Glycerol-3-phosphate dehydrogenase (GPD1L), Felis catus

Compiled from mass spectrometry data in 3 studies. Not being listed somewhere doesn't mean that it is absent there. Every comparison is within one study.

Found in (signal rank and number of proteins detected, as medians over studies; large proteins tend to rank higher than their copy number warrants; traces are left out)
- skeletal muscle — #260 of 2100 (1 study)
- renal medulla — #350 of 2400 (1 study)
- heart — #220 of 530 (1 study)
- renal cortex — #610 of 2600 (1 study)
- connective tissue — #870 of 1800 (1 study)